Caenorhabditis elegans pmp-1 Peroxisomal Membrane Protein related [Q18597]

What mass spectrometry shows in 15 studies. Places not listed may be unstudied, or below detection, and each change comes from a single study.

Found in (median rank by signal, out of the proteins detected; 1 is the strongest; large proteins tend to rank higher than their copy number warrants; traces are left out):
intestine	#450 of 2100 (1 study)
young adult	#1400 of 5200 (2 studies, 1100 to 1800)
whole animal	#1700 of 5500 (2 studies, 1600 to 1700)
whole body	#1700 of 5100 (4 studies, 700 to 2700)
larva	#1400 of 3300 (1 study)
whole organism	#2300 of 4500 (3 studies, 1900 to 2700)

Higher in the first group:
whole daf-2(e1370) mutant Caenorhabditis elegans larvae | L3 larvae (exiting dauer) vs dauer larvae | quantified only in L3 larva (n=3)

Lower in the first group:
whole L1 larvae of Caenorhabditis elegans (wild type N2) | UV-B (60 mJ/cm2, 6 h) vs mock treatment | 2-fold (n=5)
whole L1 larvae of Caenorhabditis elegans lin-52(n771) mutants | UV-B (60 mJ/cm2, 6 h) vs mock treatment | 2.1-fold (n=5)
insoluble protein aggregates from Caenorhabditis elegans | day 6 vs day 0, wild type | 2.3-fold (n=3)
whole adult Caenorhabditis elegans worms fed E. coli HT115 | ncl-1 RNAi vs control RNAi at adult day 2 | 1.6-fold (n=5)
whole adult Caenorhabditis elegans worms fed E. coli HT115 | adult day 12 vs adult day 2, both control RNAi | 1.9-fold (n=5)

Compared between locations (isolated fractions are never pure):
Caenorhabditis elegans | gonad vs intestine, single-worm tissue | quantified only in intestine, 1 worm (n=6)
Caenorhabditis elegans | gonad vs intestine, tissue pooled from five worms | quantified only in intestine, 5 worms (n=4)
Caenorhabditis elegans | gonad vs intestine | quantified only in intestine (n=3)